COQ5 – 2-methoxy-6-polyprenyl-1,4-benzoquinol methylase, mitochondrial in Gallus gallus

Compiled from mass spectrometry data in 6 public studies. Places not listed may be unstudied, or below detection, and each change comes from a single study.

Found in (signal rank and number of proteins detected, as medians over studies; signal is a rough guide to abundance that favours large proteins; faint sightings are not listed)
liver | #2200 of 5300 (1 study)
midbrain | #2400 of 5800 (1 study)
DT40 cells | #3300 of 6100 (1 study)
chondrogenic micromass culture | #3600 of 5900 (1 study)
brain | #4000 of 6300 (1 study)

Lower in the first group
chondrogenic micromass cultures from chicken embryonic limb bud chondroprogenitor cells; day 15 vs day 1 of chondrogenic culture: 2.4× (n=3)

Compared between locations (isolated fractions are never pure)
Gallus gallus embryo cells; migrasomes (trypsin) vs cell body: 1.9× higher (n=2)